SSR3, Signal sequence receptor subunit gamma in Gallus gallus

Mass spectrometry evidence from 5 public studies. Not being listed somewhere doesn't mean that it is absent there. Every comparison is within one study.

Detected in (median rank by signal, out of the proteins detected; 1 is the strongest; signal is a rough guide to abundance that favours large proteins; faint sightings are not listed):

* chondrogenic micromass culture; #1500 of 5900 (1 study)
* midbrain; #1600 of 5800 (1 study)
* liver; #810 of 1200 (1 study)
* brain; #3300 of 6300 (1 study)

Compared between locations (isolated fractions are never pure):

* Gallus gallus embryo cells; migrasomes (collagen) vs cell body: 3x higher (n=3)